Transcription factor SOX-10 (Sox10) in Mus musculus

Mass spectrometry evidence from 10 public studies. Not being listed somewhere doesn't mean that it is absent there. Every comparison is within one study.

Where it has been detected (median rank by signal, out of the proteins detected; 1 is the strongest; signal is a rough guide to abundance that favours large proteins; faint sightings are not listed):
NCU10K cells  rank 1100 of 3600 (1 study)
B16-F10 cells  rank 2000 of 7400 (1 study)
astrocytes  rank 2300 of 5500 (1 study)
CD8+ T cells  rank 4200 of 7700 (1 study)
forebrain  rank 4400 of 7600 (1 study)
dorsal root ganglion  rank 5000 of 8800 (2 studies, 4700 to 5400)
sciatic nerve  rank 4800 of 7100 (2 studies, 4500 to 5000)

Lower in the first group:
lysolecithin lesion at 7 dpi vs no injection, in corpus callosum of mice: 1.8× (n=4)